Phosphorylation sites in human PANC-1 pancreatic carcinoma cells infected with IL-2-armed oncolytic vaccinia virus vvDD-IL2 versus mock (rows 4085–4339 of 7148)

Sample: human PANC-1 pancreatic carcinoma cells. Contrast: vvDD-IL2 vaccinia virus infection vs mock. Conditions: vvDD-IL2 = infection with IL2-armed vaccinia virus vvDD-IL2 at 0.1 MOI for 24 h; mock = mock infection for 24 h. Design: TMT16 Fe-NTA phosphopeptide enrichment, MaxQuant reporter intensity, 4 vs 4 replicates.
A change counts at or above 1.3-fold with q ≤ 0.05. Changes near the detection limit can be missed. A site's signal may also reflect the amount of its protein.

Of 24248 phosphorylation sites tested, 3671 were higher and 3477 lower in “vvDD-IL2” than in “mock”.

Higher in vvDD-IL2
- TRA2B S2 Transformer-2 protein homolog beta [P62995]: 1.6x
- CDC42BPA S1651 Serine/threonine-protein kinase MRCK alpha [Q5VT25]: 1.6x
- SQSTM1 S355 Sequestosome-1 [Q13501]: 1.6x
- KTN1 S110 Kinectin [Q86UP2]: 1.6x
- DBN1 S609 Drebrin [Q16643]: 1.6x
- RB1CC1 S243 RB1-inducible coiled-coil protein 1 [Q8TDY2]: 1.6x
- TJP2 S163 Tight junction protein 2 [Q9UDY2]: 1.6x
- SEPTIN9 S111 Septin-9 [Q9UHD8]: 1.6x
- SRSF11 S263 Serine/arginine-rich splicing factor 11 [Q05519]: 1.6x
- CUX1 S1344 Homeobox protein cut-like 1 [P39880-3]: 1.6x
- KDM2B S768 Lysine-specific demethylase 2B [Q8NHM5]: 1.6x
- MTDH S457 Protein LYRIC [Q86UE4]: 1.6x
- H1-0 S5 Histone H1.0 [P07305]: 1.6x
- UTRN S10 Utrophin [P46939]: 1.6x
- PRP4K S394 and/or S396 Serine/threonine-protein kinase PRP4 homolog [Q13523]: 1.6x
- BCORL1 S1033 BCL-6 corepressor-like protein 1 [Q5H9F3]: 1.6x
- ASPH S28 Aspartyl/asparaginyl beta-hydroxylase [Q12797]: 1.6x
- NUP98 S585 Nuclear pore complex protein Nup98-Nup96 [P52948]: 1.6x
- HMGN4 S80 High mobility group nucleosome-binding domain-containing protein 4 [O00479]: 1.6x
- KRT19 S294 Keratin, type I cytoskeletal 19 [P08727]: 1.6x
- SRGAP2 S1013 SLIT-ROBO Rho GTPase-activating protein 2 [O75044]: 1.6x
- PLIN3 S130 Perilipin-3 [O60664]: 1.6x
- GOLGB1 S539 Golgin subfamily B member 1 [Q14789]: 1.6x
- SQSTM1 S366 Sequestosome-1 [Q13501]: 1.6x
- ZNF281 S785 Zinc finger protein 281 [Q9Y2X9]: 1.6x
- ST13 S51 Hsc70-interacting protein [P50502]: 1.6x
- CHMP4B S223 Charged multivesicular body protein 4b [Q9H444]: 1.6x
- BAP1 S592 Ubiquitin carboxyl-terminal hydrolase [Q92560]: 1.6x
- VIM S66 Vimentin [P08670]: 1.6x
- KIF22 S562 Kinesin-like protein KIF22 [Q14807]: 1.6x
- ARLN S21 Sarcoplasmic/endoplasmic reticulum calcium ATPase regulator ARLN [Q8WVX3]: 1.6x
- HMGXB4 S204 HMG domain-containing protein 4 [Q9UGU5]: 1.6x
- CEP170 S485 Centrosomal protein of 170 kDa [Q5SW79]: 1.6x
- PARN S557 Poly(A)-specific ribonuclease PARN [O95453]: 1.6x
- LMNA S601 Prelamin-A/C [P02545]: 1.6x
- PRRC2A S1226 Protein PRRC2A [P48634]: 1.6x
- RHBDF2 S143 and/or S148 Inactive rhomboid protein 2 [Q6PJF5]: 1.6x
- AHNAK2 S2042 Protein AHNAK2 [Q8IVF2]: 1.6x
- AHNAK2 S5401 Protein AHNAK2 [Q8IVF2]: 1.6x
- SRSF7 S202 and/or S208 and/or S209 Serine/arginine-rich splicing factor 7 [Q16629]: 1.6x
- FXR2 S447 and/or S450 and/or T451 RNA-binding protein FXR2 [P51116]: 1.6x
- MON1A S188 Vacuolar fusion protein MON1 homolog A [Q86VX9]: 1.6x
- RSRC1 S61 Serine/Arginine-related protein 53 [Q96IZ7]: 1.6x
- LSM14B S233 Protein LSM14 homolog B [Q9BX40]: 1.6x
- VASP S258 Vasodilator-stimulated phosphoprotein [P50552]: 1.6x
- AHNAK2 S4951 Protein AHNAK2 [Q8IVF2]: 1.6x
- FCHO2 S387 F-BAR domain only protein 2 [Q0JRZ9]: 1.6x
- SRSF1 S238 Serine/arginine-rich splicing factor 1 [Q07955]: 1.6x
- RPS27A T12 Ubiquitin-ribosomal protein eS31 fusion protein [P62979]: 1.6x
- LARP4 T595 La-related protein 4 [Q71RC2]: 1.6x
- FZD6 T607 Frizzled-6 [O60353]: 1.6x
- NELFA T277 Negative elongation factor A [Q9H3P2]: 1.6x
- SYNE2 S4136 Nesprin-2 [Q8WXH0]: 1.6x
- AFAP1L2 S346 Actin filament-associated protein 1-like 2 [Q8N4X5]: 1.6x
- AKTIP S16 AKT-interacting protein [Q9H8T0]: 1.6x
- LIMA1 S671 LIM domain and actin-binding protein 1 [Q9UHB6]: 1.6x
- CYP20A1 S118 Cytochrome P450 20A1 [Q6UW02]: 1.6x
- RPLP2 S79 Large ribosomal subunit protein P2 [P05387]: 1.6x
- ANKHD1 S64 Ankyrin repeat and KH domain-containing protein 1 [Q8IWZ3]: 1.6x
- SRRM2 S2046 Serine/arginine repetitive matrix protein 2 [Q9UQ35]: 1.6x
- SVIL S547 Supervillin [O95425]: 1.6x
- CTDSPL2 S28 CTD small phosphatase-like protein 2 [Q05D32]: 1.6x
- ZC3H13 S1364 Zinc finger CCCH domain-containing protein 13 [Q5T200]: 1.6x
- PRDM2 S421 PR domain zinc finger protein 2 [Q13029]: 1.6x
- SPRY3 S274 Protein sprouty homolog 3 [O43610]: 1.6x
- NPTN S383 Neuroplastin [Q9Y639]: 1.6x
- IRF2 S148 Interferon regulatory factor 2 [P14316]: 1.6x
- SRSF5 S244 and/or S245 and/or S246 Serine/arginine-rich splicing factor 5 [Q13243]: 1.6x
- CTNNA1 T878 Catenin alpha-1 [P35221]: 1.6x
- RPL6 T235 Large ribosomal subunit protein eL6 [Q02878]: 1.6x
- SFPQ S626 Splicing factor, proline- and glutamine-rich [P23246]: 1.6x
- COPE S10 Coatomer subunit epsilon [O14579]: 1.6x
- AHNAK S5830 Neuroblast differentiation-associated protein AHNAK [Q09666]: 1.6x
- RPS3A T242 Small ribosomal subunit protein eS1 [P61247]: 1.6x
- BAD S32 Bcl2-associated agonist of cell death [Q92934]: 1.6x
- PIK3R4 S865 Phosphoinositide 3-kinase regulatory subunit 4 [Q99570]: 1.6x
- RAD17 S71 Cell cycle checkpoint protein RAD17 [O75943]: 1.6x
- EIF3A S881 Eukaryotic translation initiation factor 3 subunit A [Q14152]: 1.6x
- NUMA1 S934 Nuclear mitotic apparatus protein 1 [Q14980]: 1.6x
- MEPCE S152 7SK snRNA methylphosphate capping enzyme [Q7L2J0]: 1.6x
- LIMA1 S178 LIM domain and actin-binding protein 1 [Q9UHB6]: 1.6x
- NUP98 S1086 Nuclear pore complex protein Nup98-Nup96 [P52948]: 1.6x
- HSPA9 S664 Stress-70 protein, mitochondrial [P38646]: 1.6x
- NOS1AP S249 Carboxyl-terminal PDZ ligand of neuronal nitric oxide synthase protein [O75052]: 1.6x
- SCAF11 S687 Protein SCAF11 [Q99590]: 1.6x
- RNF135 S184 E3 ubiquitin-protein ligase RNF135 [Q8IUD6]: 1.6x
- HNRNPF S195 Heterogeneous nuclear ribonucleoprotein F [P52597]: 1.6x
- ZC3HC1 T352 Nuclear-interacting partner of ALK [Q86WB0]: 1.6x
- NUP153 S529 Nuclear pore complex protein Nup153 [P49790]: 1.6x
- SERBP1 S391 SERPINE1 mRNA-binding protein 1 [Q8NC51]: 1.6x
- PARD6B S259 Partitioning defective 6 homolog beta [Q9BYG5]: 1.6x
- THOC5 S16 THO complex subunit 5 [Q13769]: 1.6x
- CRYBG1 S818 Beta/gamma crystallin domain-containing protein 1 [Q9Y4K1]: 1.6x
- NES S537 Nestin [P48681]: 1.6x
- ZNF318 S89 Zinc finger protein 318 [Q5VUA4]: 1.6x
- MATR3 S208 Matrin-3 [P43243]: 1.6x
- PPIG S442 Peptidyl-prolyl cis-trans isomerase G [Q13427]: 1.6x
- ZDHHC20 S315 Palmitoyltransferase [Q5W0Z9]: 1.6x
- TNKS1BP1 S987 182 kDa tankyrase-1-binding protein [Q9C0C2]: 1.6x
- NUP35 S55 Nucleoporin NUP35 [Q8NFH5]: 1.6x
- UBAP2L S445 Ubiquitin-associated protein 2-like [Q14157]: 1.6x
- ATRX S322 Transcriptional regulator ATRX [P46100]: 1.6x
- PRKCSH S24 Glucosidase 2 subunit beta [P14314]: 1.6x
- LMO7 T990 and/or S991 LIM domain only protein 7 [Q8WWI1]: 1.6x
- NCOA5 S378 Nuclear receptor coactivator 5 [Q9HCD5]: 1.6x
- PRP4K S376 Serine/threonine-protein kinase PRP4 homolog [Q13523]: 1.6x
- WNK1 S1261 Serine/threonine-protein kinase WNK1 [Q9H4A3]: 1.6x
- PARD3 S221 Partitioning defective 3 homolog [Q8TEW0]: 1.6x
- ZNF592 S78 Zinc finger protein 592 [Q92610]: 1.6x
- SRRM2 S1902 Serine/arginine repetitive matrix protein 2 [Q9UQ35]: 1.6x
- CENPF S1868 Centromere protein F [P49454]: 1.6x
- TP53BP1 S1435 TP53-binding protein 1 [Q12888]: 1.6x
- MLLT4 S1806 Afadin [J3KN01]: 1.6x
- RAB11FIP2 S277 Rab11 family-interacting protein 2 [Q7L804]: 1.6x
- ZNF608 S473 Zinc finger protein 608 [Q9ULD9]: 1.6x
- HTATSF1 S387 17S U2 SnRNP complex component HTATSF1 [O43719]: 1.6x
- ADGRG6 S1180 Adhesion G-protein coupled receptor G6 [Q86SQ4]: 1.6x
- ENTHD2 T175 AP-4 complex accessory subunit tepsin [A0A1B0GV70]: 1.6x
- PSIP1 S496 PC4 and SFRS1-interacting protein [O75475]: 1.6x
- FCER1G T75 High affinity immunoglobulin epsilon receptor subunit gamma [P30273]: 1.6x
- EIF2S2 T31 Eukaryotic translation initiation factor 2 subunit 2 [P20042]: 1.6x
- SRSF1 S242 Serine/arginine-rich splicing factor 1 [Q07955]: 1.6x
- PRP4K S366 Serine/threonine-protein kinase PRP4 homolog [Q13523]: 1.6x
- PPIG S397 Peptidyl-prolyl cis-trans isomerase G [Q13427]: 1.6x
- EIF4B T506 Eukaryotic translation initiation factor 4B [P23588]: 1.6x
- CCNY S336 Cyclin-Y [Q8ND76]: 1.6x
- SRRM1 S162 Serine/arginine repetitive matrix protein 1 [Q8IYB3]: 1.6x
- MBD2 S133 Methyl-CpG-binding domain protein 2 [Q9UBB5]: 1.6x

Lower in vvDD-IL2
- EHD1 S456 EH domain-containing protein 1 [Q9H4M9]: 1.5x
- EP300 S1038 Histone acetyltransferase p300 [Q09472]: 1.5x
- PLEKHG3 S827 Pleckstrin homology domain-containing family G member 3 [A1L390]: 1.5x
- HSPH1 T815 Heat shock protein 105 kDa [Q92598]: 1.5x
- THRAP3 S268 Thyroid hormone receptor-associated protein 3 [Q9Y2W1]: 1.5x
- AKAP12 S648 A-kinase anchor protein 12 [Q02952]: 1.5x
- RAB20 S142 Ras-related protein Rab-20 [Q9NX57]: 1.5x
- DMAP1 T445 DNA methyltransferase 1-associated protein 1 [Q9NPF5]: 1.5x
- RPRD2 S614 Regulation of nuclear pre-mRNA domain-containing protein 2 [Q5VT52]: 1.5x
- FSD1 T311 Fibronectin type III and SPRY domain-containing protein 1 [Q9BTV5]: 1.5x
- DNAJC15 S104 DnaJ homolog subfamily C member 15 [Q9Y5T4]: 1.5x
- DHCR7 S14 7-dehydrocholesterol reductase [Q9UBM7]: 1.5x
- CEP164 S407 Centrosomal protein of 164 kDa [Q9UPV0]: 1.5x
- ZNF217 S848 Zinc finger protein 217 [O75362]: 1.5x
- BAIAP2L1 S395 BAR/IMD domain-containing adapter protein 2-like 1 [Q9UHR4]: 1.5x
- CDK13 T871 Cyclin-dependent kinase 13 [Q14004]: 1.5x
- SMCR8 S417 Guanine nucleotide exchange protein SMCR8 [Q8TEV9]: 1.5x
- DNAJC14 S28 DnaJ homolog subfamily C member 14 [Q6Y2X3]: 1.5x
- CDCA3 S94 Cell division cycle-associated protein 3 [Q99618]: 1.5x
- AHNAK2 S851 Protein AHNAK2 [Q8IVF2]: 1.5x
- EPS8L2 T303 Epidermal growth factor receptor kinase substrate 8-like protein 2 [Q9H6S3]: 1.5x
- CCT4 S202 T-complex protein 1 subunit delta [P50991]: 1.5x
- JCAD S543 Junctional cadherin 5-associated protein [Q9P266]: 1.5x
- CLSPN S810 Claspin [Q9HAW4]: 1.5x
- NCAPD3 S1384 Condensin-2 complex subunit D3 [P42695]: 1.5x
- APC S2350 Adenomatous polyposis coli protein [P25054]: 1.5x
- EIF4ENIF1 S138 Eukaryotic translation initiation factor 4E transporter [Q9NRA8]: 1.5x
- AHNAK T651 Neuroblast differentiation-associated protein AHNAK [Q09666]: 1.5x
- ANTXR1 S403 Anthrax toxin receptor 1 [Q9H6X2]: 1.5x
- NAB1 S328 NGFI-A-binding protein 1 [Q13506]: 1.5x
- CEP89 T263 Centrosomal protein of 89 kDa [Q96ST8]: 1.5x
- PA2G4 S361 Proliferation-associated protein 2G4 [Q9UQ80]: 1.5x
- PKN2 S535 Serine/threonine-protein kinase N2 [Q16513]: 1.5x
- ACIN1 S513 Apoptotic chromatin condensation inducer in the nucleus [Q9UKV3]: 1.5x
- KNL1 S32 Outer kinetochore KNL1 complex subunit KNL1 [Q8NG31]: 1.5x
- SUPT6H T1532 Transcription elongation factor SPT6 [Q7KZ85]: 1.5x
- ABL2 S631 Tyrosine-protein kinase ABL2 [P42684]: 1.5x
- DCLRE1A S590 DNA cross-link repair 1A protein [Q6PJP8]: 1.5x
- SMN1 S180 Survival motor neuron protein [Q16637]: 1.5x
- WDR59 S603 GATOR2 complex protein WDR59 [Q6PJI9]: 1.5x
- CDKN2AIP S268 CDKN2A-interacting protein [Q9NXV6]: 1.5x
- RIC8A T443 Chaperone Ric-8A [Q9NPQ8]: 1.5x
- LIG1 S76 DNA ligase 1 [P18858]: 1.5x
- NSUN5 S327 28S rRNA (cytosine-C(5))-methyltransferase [Q96P11]: 1.5x
- MTMR14 S415 Myotubularin-related protein 14 [Q8NCE2]: 1.5x
- TUBA1B S340 Tubulin alpha-1B chain [P68363]: 1.5x
- OSBPL11 S189 Oxysterol-binding protein-related protein 11 [Q9BXB4]: 1.5x
- IFNAR2 S400 Interferon alpha/beta receptor 2 [P48551]: 1.5x
- MLF1 S220 Myeloid leukemia factor 1 [P58340]: 1.5x
- KIRREL1 S743 Kin of IRRE-like protein 1 [Q96J84]: 1.5x
- FAM76B S338 Protein FAM76B [Q5HYJ3]: 1.5x
- NMT2 S38 Glycylpeptide N-tetradecanoyltransferase 2 [O60551]: 1.5x
- PRC1 T470 Protein regulator of cytokinesis 1 [O43663]: 1.5x
- MKI67 T2123 Proliferation marker protein Ki-67 [P46013]: 1.5x
- GPATCH1 S715 G patch domain-containing protein 1 [Q9BRR8]: 1.5x
- SHCBP1 S44 SHC SH2 domain-binding protein 1 [Q8NEM2]: 1.5x
- PHLDB1 S563 Pleckstrin homology-like domain family B member 1 [Q86UU1]: 1.5x
- ELAC2 S736 Zinc phosphodiesterase ELAC protein 2 [Q9BQ52]: 1.5x
- ZFP91 S296 E3 ubiquitin-protein ligase ZFP91 [Q96JP5]: 1.5x
- MKI67 T543 Proliferation marker protein Ki-67 [P46013]: 1.5x
- MARCKS S27 Myristoylated alanine-rich C-kinase substrate [P29966]: 1.5x
- JMJD1C S1058 Probable JmjC domain-containing histone demethylation protein 2C [Q15652]: 1.5x
- TJP1 S1278 Tight junction protein ZO-1 [Q07157]: 1.5x
- FILIP1L S791 Filamin A-interacting protein 1-like [Q4L180]: 1.5x
- FLNC Y1865 Filamin-C [Q14315]: 1.5x
- KMT2A S926 Histone-lysine N-methyltransferase 2A [Q03164]: 1.5x
- ARHGEF7 S249 Rho guanine nucleotide exchange factor 7 [Q14155]: 1.5x
- EML4 S132 Echinoderm microtubule-associated protein-like 4 [Q9HC35]: 1.5x
- ZNF217 S329 Zinc finger protein 217 [O75362]: 1.5x
- LUZP1 T702 Leucine zipper protein 1 [Q86V48]: 1.5x
- ZYX S267 Zyxin [Q15942]: 1.5x
- NOM1 S330 Nucleolar MIF4G domain-containing protein 1 [Q5C9Z4]: 1.5x
- DIP2C T264 Disco-interacting protein 2 homolog C [Q9Y2E4]: 1.5x
- UBXN4 T489 UBX domain-containing protein 4 [Q92575]: 1.5x
- RNF169 S388 and/or T391 E3 ubiquitin-protein ligase RNF169 [Q8NCN4]: 1.5x
- TJP1 S912 Tight junction protein ZO-1 [Q07157]: 1.5x
- DST S2215 Dystonin [Q03001]: 1.5x
- SMN1 T37 Survival motor neuron protein [Q16637]: 1.5x
- PLEC T4030 Plectin [Q15149]: 1.5x
- ZNF106 S590 and/or S595 Zinc finger protein 106 [Q9H2Y7]: 1.5x
- REEP3 S152 Receptor expression-enhancing protein 3 [Q6NUK4]: 1.5x
- BRIP1 S990 Fanconi anemia group J protein [Q9BX63]: 1.5x
- SPECC1 S55 Cytospin-B [Q5M775]: 1.5x
- EEF1G T230 Elongation factor 1-gamma [P26641]: 1.5x
- MAP7D2 S315 MAP7 domain-containing protein 2 [Q96T17]: 1.5x
- RIPK4 S438 Receptor-interacting serine/threonine-protein kinase 4 [P57078]: 1.5x
- ESF1 S198 ESF1 homolog [Q9H501]: 1.5x
- OSER1 S84 Oxidative stress-responsive serine-rich protein 1 [Q9NX31]: 1.5x
- GPRASP2 S512 G-protein coupled receptor-associated sorting protein 2 [Q96D09]: 1.5x
- PIKFYVE S1754 1-phosphatidylinositol 3-phosphate 5-kinase [Q9Y2I7]: 1.5x
- BCL6 S404 B-cell lymphoma 6 protein [P41182]: 1.5x
- EEPD1 S173 Endonuclease/exonuclease/phosphatase family domain-containing protein 1 [Q7L9B9]: 1.5x
- TRUB1 S211 Pseudouridylate synthase TRUB1 [Q8WWH5]: 1.5x
- KMT2D S4822 Histone-lysine N-methyltransferase 2D [O14686]: 1.5x
- SEPTIN5 S225 Septin-5 [Q99719]: 1.5x
- RAPH1 S1012 Ras-associated and pleckstrin homology domains-containing protein 1 [Q70E73]: 1.5x
- AHNAK T324 Neuroblast differentiation-associated protein AHNAK [Q09666]: 1.5x
- PRPSAP1 T205 Phosphoribosyl pyrophosphate synthase-associated protein 1 [Q14558]: 1.5x
- STON1-GTF2A1L T364 Stonin-1 [A0A0A6YYG5]: 1.5x
- SMARCC1 T335 SWI/SNF complex subunit SMARCC1 [Q92922]: 1.5x
- SEC16A S314 Protein transport protein Sec16A [O15027]: 1.5x
- DYNC1LI2 S383 Cytoplasmic dynein 1 light intermediate chain 2 [O43237]: 1.5x
- CDCA2 S710 Cell division cycle-associated protein 2 [Q69YH5]: 1.5x
- SPEN T2421 Msx2-interacting protein [Q96T58]: 1.5x
- PYGB S8 Glycogen phosphorylase, brain form [P11216]: 1.5x
- ORC1 S287 Origin recognition complex subunit 1 [Q13415]: 1.5x
- SLC12A7 T973 Solute carrier family 12 member 7 [Q9Y666]: 1.5x
- CCP110 S366 Centriolar coiled-coil protein of 110 kDa [O43303]: 1.5x
- SLAIN2 S353 SLAIN motif-containing protein 2 [Q9P270]: 1.5x
- SEPTIN7 S334 Septin-7 [Q16181]: 1.5x
- LARP6 S447 La-related protein 6 [Q9BRS8]: 1.5x
- HEG1 S1335 Protein HEG homolog 1 [Q9ULI3]: 1.5x
- ARHGAP5 S765 Rho GTPase-activating protein 5 [Q13017]: 1.5x
- CCDC86 S102 Coiled-coil domain-containing protein 86 [Q9H6F5]: 1.5x
- SCRIB S1541 Protein scribble homolog [A0A0G2JNZ2]: 1.5x
- WDTC1 S511 WD and tetratricopeptide repeats protein 1 [Q8N5D0]: 1.5x
- H2BC14 S39 Histone H2B type 1-M [Q99879]: 1.5x
- BMP2K S715 BMP-2-inducible protein kinase [Q9NSY1]: 1.5x
- PKN2 T124 Serine/threonine-protein kinase N2 [Q16513]: 1.5x
- KMT2D T1843 Histone-lysine N-methyltransferase 2D [O14686]: 1.5x
- NCAPH S70 Condensin complex subunit 2 [Q15003]: 1.5x
- TPX2 S186 Targeting protein for Xklp2 [Q9ULW0]: 1.5x
- IFT140 S360 Intraflagellar transport protein 140 homolog [Q96RY7]: 1.5x
- PRC1 S4 Protein regulator of cytokinesis 1 [O43663]: 1.5x
- CAVIN3 T205 Caveolae-associated protein 3 [Q969G5]: 1.5x
- PYGO2 S40 Pygopus homolog 2 [Q9BRQ0]: 1.5x
- LIMA1 S263 LIM domain and actin-binding protein 1 [Q9UHB6]: 1.5x